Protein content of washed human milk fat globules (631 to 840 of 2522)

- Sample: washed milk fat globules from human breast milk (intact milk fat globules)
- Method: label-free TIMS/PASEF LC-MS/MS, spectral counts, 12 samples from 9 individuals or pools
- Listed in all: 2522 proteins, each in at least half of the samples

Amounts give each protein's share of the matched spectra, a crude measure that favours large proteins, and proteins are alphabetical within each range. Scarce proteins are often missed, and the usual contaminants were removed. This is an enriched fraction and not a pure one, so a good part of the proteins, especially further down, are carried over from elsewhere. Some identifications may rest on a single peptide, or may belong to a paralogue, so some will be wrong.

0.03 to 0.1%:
- ABHD17C – Alpha/beta hydrolase domain-containing protein 17C — known location: recycling endosome membrane and cell projection
- AMY1B/AMY1C – Alpha-amylase 1B — known location: secreted
- ANXA11 – Annexin A11 — known location: cytoplasm and melanosome
- AP1M2 – AP-1 complex subunit mu-2 — known location: Golgi and cytoplasmic vesicle
- ARF6 – ADP-ribosylation factor 6 — known location: cytoplasm and cytosol
- ARPC4 – Actin-related protein 2/3 complex subunit 4 — known location: cytoplasm and cytoskeleton
- ARRB1 – Beta-arrestin-1 — known location: cytoplasm and nucleus
- ATL1 – Atlastin-1 — known location: endoplasmic reticulum and Golgi
- BMP1 – Bone morphogenetic protein 1 — known location: Golgi and secreted
- C4A – Complement C4-A — known location: secreted and synapse
- CALU – Calumenin — known location: endoplasmic reticulum and Golgi
- CDK5RAP3 – CDK5 regulatory subunit-associated protein 3 — known location: endoplasmic reticulum and cytoplasm
- COPE – Coatomer subunit epsilon — known location: cytoplasm and Golgi
- CSRP1 – Cysteine and glycine-rich protein 1 — known location: nucleus
- DDX3X – ATP-dependent RNA helicase DDX3X — known location: cell membrane and nucleus
- DNAJA1 – DnaJ homolog subfamily A member 1 — known location: membrane and cytoplasm
- DNM2 – Dynamin-2 — known location: cytoplasm and cytoskeleton
- EBP – 3-beta-hydroxysteroid-Delta(8),Delta(7)-isomerase — known location: endoplasmic reticulum and nucleus
- EIF2S2 – Eukaryotic translation initiation factor 2 subunit 2 — known location: cytoplasm and cytosol
- ENG – Endoglin — known location: cell membrane
- EPCAM – Epithelial cell adhesion molecule — known location: lateral cell membrane and cell junction
- F5 – Coagulation factor V — known location: secreted
- F7 – Coagulation factor VII — known location: secreted
- FAM114A2 – Protein FAM114A2
- GARS1 – Glycine--tRNA ligase — known location: cytoplasm and cell projection
- GLOD4 – Glyoxalase domain-containing protein 4 — known location: mitochondrion
- GOLPH3 – Golgi phosphoprotein 3 — known location: Golgi and mitochondrion
- GOT1 – Aspartate aminotransferase, cytoplasmic — known location: cytoplasm
- HLA-B – HLA class I histocompatibility antigen, B alpha chain — known location: cell membrane and endoplasmic reticulum
- HNRNPK – Heterogeneous nuclear ribonucleoprotein K — known location: cytoplasm and nucleus
- HSPA4 – Heat shock 70 kDa protein 4 — known location: cytoplasm
- IDH2 – Isocitrate dehydrogenase [NADP], mitochondrial — known location: mitochondrion
- LCP1 – Plastin-2 — known location: cytoplasm and cytoskeleton
- LGALS3 – Galectin-3 — known location: cytoplasm and nucleus
- LMF2 – Lipase maturation factor 2 — known location: endoplasmic reticulum
- LRATD2 – Protein LRATD2
- LYPLA1 – Acyl-protein thioesterase 1 — known location: cytoplasm and cell membrane
- MIF – Macrophage migration inhibitory factor — known location: secreted and cytoplasm
- MLEC – Malectin — known location: endoplasmic reticulum
- MTHFD1 – C-1-tetrahydrofolate synthase, cytoplasmic — known location: cytoplasm
- NAP1L4 – Nucleosome assembly protein 1-like 4 — known location: nucleus and cytoplasm
- NAPRT – Nicotinate phosphoribosyltransferase — known location: cytoplasm and cytosol
- NARS1 – Asparagine--tRNA ligase, cytoplasmic — known location: cytoplasm
- NPTN – Neuroplastin — known location: cell membrane and postsynaptic density
- OCLN – Occludin — known location: cell membrane and cell junction
- PAFAH1B1 – Platelet-activating factor acetylhydrolase IB subunit beta — known location: cytoplasm and cytoskeleton
- PAFAH2 – Platelet-activating factor acetylhydrolase 2, cytoplasmic — known location: cytoplasm and membrane
- PDCD4 – Programmed cell death protein 4 — known location: nucleus and cytoplasm
- PPP1CB – Serine/threonine-protein phosphatase PP1-beta catalytic subunit — known location: cytoplasm and nucleus
- PRKRA – Interferon-inducible double-stranded RNA-dependent protein kinase activator A — known location: cytoplasm and perinuclear region
- PSMC6 – 26S proteasome regulatory subunit 10B — known location: cytoplasm and nucleus
- PSMD11 – 26S proteasome non-ATPase regulatory subunit 11 — known location: nucleus and cytoplasm
- PSMD12 – 26S proteasome non-ATPase regulatory subunit 12
- PYGL – Glycogen phosphorylase, liver form — known location: cytoplasm and cytosol
- RAB13 – Ras-related protein Rab-13 — known location: cell membrane and cytoplasmic vesicle membrane
- RPL14 – Large ribosomal subunit protein eL14 — known location: cytoplasm
- RPL23 – Large ribosomal subunit protein uL14 — known location: cytoplasm
- RPL27 – Large ribosomal subunit protein eL27 — known location: cytoplasm and cytosol
- RPS6 – Small ribosomal subunit protein eS6 — known location: cytoplasm and nucleus
- SACM1L – Phosphatidylinositol-3-phosphatase SAC1 — known location: endoplasmic reticulum and Golgi
- SDCBP – Syntenin-1 — known location: cell junction and focal adhesion
- SEL1L – Protein sel-1 homolog 1 — known location: endoplasmic reticulum
- SLC13A2 – Solute carrier family 13 member 2 — known location: apical cell membrane
- SLC16A1 – Monocarboxylate transporter 1 — known location: cell membrane and basolateral cell membrane
- SRP68 – Signal recognition particle subunit SRP68 — known location: cytoplasm and nucleus
- SRPRB – Signal recognition particle receptor subunit beta — known location: endoplasmic reticulum
- STIP1 – Stress-induced-phosphoprotein 1 — known location: cytoplasm and nucleus
- STT3A – Dolichyl-diphosphooligosaccharide--protein glycosyltransferase subunit STT3A — known location: endoplasmic reticulum
- TAGLN2 – Transgelin-2
- TAOK3 – Serine/threonine-protein kinase TAO3 — known location: cytoplasm and cell membrane
- TARS1 – Threonine--tRNA ligase 1, cytoplasmic — known location: cytoplasm
- TMED9 – Transmembrane emp24 domain-containing protein 9 — known location: endoplasmic reticulum and Golgi
- TOM1 – Target of Myb1 membrane trafficking protein — known location: cytoplasm and endosome membrane
- TPD52 – Tumor protein D52
- TRAM1 – Translocating chain-associated membrane protein 1 — known location: endoplasmic reticulum
- TSNAX – Translin-associated protein X — known location: cytoplasm and perinuclear region
- TUBB6 – Tubulin beta-6 chain — known location: cytoplasm and cytoskeleton
- USP14 – Ubiquitin carboxyl-terminal hydrolase 14 — known location: cytoplasm and cell membrane
- YARS1 – Tyrosine--tRNA ligase, cytoplasmic — known location: cytoplasm and nucleus

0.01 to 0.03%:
- ABCF1 – ATP-binding cassette sub-family F member 1 — known location: cytoplasm and nucleus
- ACOX1 – Peroxisomal acyl-coenzyme A oxidase 1 — known location: peroxisome
- ADGRF1 – Adhesion G-protein coupled receptor F1 — known location: cell membrane and secreted
- AHCY – Adenosylhomocysteinase — known location: cytoplasm and melanosome
- AKR1C1 – Aldo-keto reductase family 1 member C1 — known location: cytoplasm and cytosol
- AP1B1 – AP-1 complex subunit beta-1 — known location: Golgi and cytoplasmic vesicle
- ARL15 – ADP-ribosylation factor-like protein 15
- ARL8A – ADP-ribosylation factor-like protein 8A — known location: late endosome membrane and lysosome
- ASL – Argininosuccinate lyase
- AZGP1 – Zinc-alpha-2-glycoprotein — known location: secreted
- B2M – Beta-2-microglobulin — known location: secreted and cell surface
- BTF3 – Transcription factor BTF3 — known location: cytoplasm and nucleus
- CAB39 – Calcium-binding protein 39 — known location: cytoplasm
- CAPRIN1 – Caprin-1 — known location: cytoplasm and cytoplasmic ribonucleoprotein granule
- CBR1 – Carbonyl reductase [NADPH] 1 — known location: cytoplasm
- CDIPT – CDP-diacylglycerol--inositol 3-phosphatidyltransferase — known location: endoplasmic reticulum and cell membrane
- CLINT1 – Clathrin interactor 1 — known location: cytoplasm and perinuclear region
- CLPTM1 – Putative lipid scramblase CLPTM1 — known location: membrane
- COASY – Bifunctional coenzyme A synthase — known location: cytoplasm and mitochondrion
- COPS4 – COP9 signalosome complex subunit 4 — known location: cytoplasm and nucleus
- CRABP1 – Cellular retinoic acid-binding protein 1 — known location: cytoplasm
- CSNK1A1 – Casein kinase I isoform alpha — known location: cytoplasm and cytoskeleton
- CYRIA – CYFIP-related Rac1 interactor A — known location: membrane
- DDX1 – ATP-dependent RNA helicase DDX1 — known location: nucleus and cytoplasm
- DNAJB11 – DnaJ homolog subfamily B member 11 — known location: endoplasmic reticulum
- DNAJB2 – DnaJ homolog subfamily B member 2 — known location: cytoplasm and nucleus
- DYNLT1 – Dynein light chain Tctex-type 1 — known location: Golgi and cytoplasm
- ECH1 – Delta(3,5)-Delta(2,4)-dienoyl-CoA isomerase, mitochondrial — known location: mitochondrion and peroxisome
- EEF1B2 – Elongation factor 1-beta
- EFR3A – Protein EFR3 homolog A — known location: cell membrane and cytoplasm
- EIF4A2 – Eukaryotic initiation factor 4A-II
- ELOVL1 – Very long chain fatty acid elongase 1 — known location: endoplasmic reticulum
- EPHX2 – Bifunctional epoxide hydrolase 2 — known location: cytoplasm and peroxisome
- FAM120A – Constitutive coactivator of PPAR-gamma-like protein 1 — known location: cytoplasm and cell membrane
- FARSB – Phenylalanine--tRNA ligase beta subunit — known location: cytoplasm
- FERMT2 – Fermitin family homolog 2 — known location: cytoplasm and cell cortex
- FKBP3 – Peptidyl-prolyl cis-trans isomerase FKBP3 — known location: nucleus
- FLOT2 – Flotillin-2 — known location: cell membrane and membrane
- GALK1 – Galactokinase
- GART – Trifunctional purine biosynthetic protein adenosine-3
- GBE1 – 1,4-alpha-glucan-branching enzyme
- GC – Vitamin D-binding protein — known location: secreted
- GLG1 – Golgi apparatus protein 1 — known location: Golgi and cytoplasm
- GNG12 – Guanine nucleotide-binding protein G(I)/G(S)/G(O) subunit gamma-12 — known location: cell membrane
- GOLPH3L – Golgi phosphoprotein 3-like — known location: Golgi
- GPD1 – Glycerol-3-phosphate dehydrogenase [NAD(+)], cytoplasmic — known location: cytoplasm
- GSS – Glutathione synthetase
- GSTT1 – Glutathione S-transferase theta-1 — known location: cytoplasm
- H4C1 – Histone H4 — known location: nucleus and chromosome
- HAPLN3 – Hyaluronan and proteoglycan link protein 3 — known location: secreted and extracellular space
- HEBP2 – Heme-binding protein 2 — known location: cytoplasm and mitochondrion
- HLA-A – HLA class I histocompatibility antigen, A alpha chain — known location: cell membrane and endoplasmic reticulum
- HRAS – GTPase HRas — known location: cell membrane and Golgi
- JCHAIN – Immunoglobulin J chain — known location: secreted
- KRT7 – Keratin, type II cytoskeletal 7 — known location: cytoplasm
- LAMP1 – Lysosome-associated membrane glycoprotein 1 — known location: lysosome and endosome membrane
- LDHA – L-lactate dehydrogenase A chain — known location: cytoplasm
- LIPE – Hormone-sensitive lipase — known location: cell membrane and membrane
- LRRC47 – Leucine-rich repeat-containing protein 47
- MANF – Mesencephalic astrocyte-derived neurotrophic factor — known location: secreted and endoplasmic reticulum
- MCTS1 – Malignant T-cell-amplified sequence 1 — known location: cytoplasm
- ME1 – NADP-dependent malic enzyme — known location: cytoplasm
- MTAP – S-methyl-5'-thioadenosine phosphorylase — known location: cytoplasm and nucleus
- MTM1 – Myotubularin — known location: cytoplasm and cell membrane
- NACA – Nascent polypeptide-associated complex subunit alpha, muscle-specific form — known location: cytoplasm and nucleus
- OSTF1 – Osteoclast-stimulating factor 1 — known location: cytoplasm
- OTUB1 – Ubiquitin thioesterase OTUB1 — known location: cytoplasm
- PAICS – Bifunctional phosphoribosylaminoimidazole carboxylase/phosphoribosylaminoimidazole succinocarboxamide synthetase
- PCBP2 – Poly(rC)-binding protein 2 — known location: nucleus and cytoplasm
- PCMT1 – Protein-L-isoaspartate(D-aspartate) O-methyltransferase — known location: cytoplasm and cytosol
- PDZK1IP1 – PDZK1-interacting protein 1 — known location: apical cell membrane
- PHB1 – Prohibitin 1 — known location: mitochondrion and nucleus
- PHPT1 – 14 kDa phosphohistidine phosphatase — known location: cytoplasm
- PITPNA – Phosphatidylinositol transfer protein alpha isoform — known location: cytoplasm and nucleus
- PNPLA2 – Patatin-like phospholipase domain-containing protein 2 — known location: lipid droplet and cell membrane
- PPP2CA – Serine/threonine-protein phosphatase 2A catalytic subunit alpha isoform — known location: cytoplasm and nucleus
- PRKAR2A – cAMP-dependent protein kinase type II-alpha regulatory subunit — known location: cytoplasm and cell membrane
- PRSS8 – Prostasin — known location: cell membrane and secreted
- PSMA1 – Proteasome subunit alpha type-1 — known location: cytoplasm and nucleus
- PSMA3 – Proteasome subunit alpha type-3 — known location: cytoplasm and nucleus
- PSMC2 – 26S proteasome regulatory subunit 7 — known location: cytoplasm
- PSMD4 – 26S proteasome non-ATPase regulatory subunit 4
- PSMD5 – 26S proteasome non-ATPase regulatory subunit 5
- PTP4A1 – Protein tyrosine phosphatase type IVA 1 — known location: cell membrane and early endosome
- PTPRJ – Receptor-type tyrosine-protein phosphatase eta — known location: cell membrane and cell projection
- RAB6A – Ras-related protein Rab-6A — known location: Golgi and cytoplasmic vesicle
- RAN – GTP-binding nuclear protein Ran — known location: nucleus and cytoplasm
- RASAL1 – RasGAP-activating-like protein 1
- RASSF2 – Ras association domain-containing protein 2 — known location: nucleus and cytoplasm
- RDX – Radixin — known location: cell membrane and cytoplasm
- RHEB – GTP-binding protein Rheb — known location: endomembrane system and lysosome
- RHOB – Rho-related GTP-binding protein RhoB — known location: late endosome membrane and cell membrane
- RPL21 – Large ribosomal subunit protein eL21 — known location: cytoplasm and cytosol
- RPL22 – Large ribosomal subunit protein eL22 — known location: cytoplasm
- RPL23A – Large ribosomal subunit protein uL23 — known location: cytoplasm and nucleus
- RPL35 – Large ribosomal subunit protein uL29 — known location: cytoplasm
- RPLP1 – Large ribosomal subunit protein P1
- RPS11 – Small ribosomal subunit protein uS17 — known location: cytoplasm and nucleus
- RTN4 – Reticulon-4 — known location: endoplasmic reticulum and cell membrane
- S100A1 – Protein S100-A1 — known location: cytoplasm and sarcoplasmic reticulum
- SEC31A – Protein transport protein Sec31A — known location: cytoplasm and cytoplasmic vesicle
- SEPTIN2 – Septin-2 — known location: cytoplasm and cytoskeleton
- SERINC2 – Serine incorporator 2 — known location: cell membrane
- SERPINB1 – Leukocyte elastase inhibitor — known location: secreted and cytoplasm
- SKIC8 – Superkiller complex protein 8 — known location: nucleus and cytoplasm
- SLC28A3 – Solute carrier family 28 member 3 — known location: cell membrane and endoplasmic reticulum
- SLC9A1 – Sodium/hydrogen exchanger 1 — known location: cell membrane and basolateral cell membrane
- SNAP29 – Synaptosomal-associated protein 29 — known location: cytoplasm and Golgi
- SNX5 – Sorting nexin-5 — known location: endosome and early endosome
- SPCS2 – Signal peptidase complex subunit 2 — known location: endoplasmic reticulum
- STK3 – Serine/threonine-protein kinase 3 — known location: cytoplasm and nucleus
- STX19 – Syntaxin-19 — known location: cell membrane and cytoplasm
- SURF4 – Surfeit locus protein 4 — known location: endoplasmic reticulum and Golgi
- SYAP1 – Synapse-associated protein 1 — known location: cytoplasm and perinuclear region
- TBC1D24 – TBC1 domain family member 24 — known location: cell membrane and cytoplasm
- TBL2 – Transducin beta-like protein 2
- TMED2 – Transmembrane emp24 domain-containing protein 2 — known location: cytoplasmic vesicle membrane and cytoplasmic vesicle
- TMEM43 – Transmembrane protein 43 — known location: endoplasmic reticulum and nucleus
- TMOD3 – Tropomodulin-3 — known location: cytoplasm and cytoskeleton
- TOLLIP – Toll-interacting protein — known location: cytoplasm and endosome
- TPD52L2 – Tumor protein D54
- TRIM25 – E3 ubiquitin/ISG15 ligase TRIM25 — known location: cytoplasm and stress granule
- TTR – Transthyretin — known location: secreted and cytoplasm
- TXNL1 – Thioredoxin-like protein 1 — known location: cytoplasm and nucleus
- UBL3 – Ubiquitin-like protein 3 — known location: cell membrane
- UFSP2 – Ufm1-specific protease 2 — known location: endoplasmic reticulum and cytoplasm
- UQCRC2 – Cytochrome b-c1 complex subunit 2, mitochondrial — known location: mitochondrion
- USO1 – General vesicular transport factor p115 — known location: cytoplasm and cytosol
- USP5 – Ubiquitin carboxyl-terminal hydrolase 5 — known location: cytoplasm and stress granule
- VPS13C – Intermembrane lipid transfer protein VPS13C — known location: mitochondrion and lipid droplet
- VTN – Vitronectin — known location: secreted and extracellular space